**LOC107923501 (Villin-3 isoform X3) in Gossypium hirsutum**

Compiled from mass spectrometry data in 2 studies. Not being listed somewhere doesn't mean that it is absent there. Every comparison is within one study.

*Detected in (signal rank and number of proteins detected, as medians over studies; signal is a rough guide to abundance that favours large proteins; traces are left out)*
pollen, binucleate microspore stage: rank 780 of 4500 (1 study)
pollen, uninucleate microspore stage: rank 810 of 4400 (1 study)
pollen: rank 450 of 810 (1 study)
pollen, tetrad stage: rank 2100 of 4400 (1 study)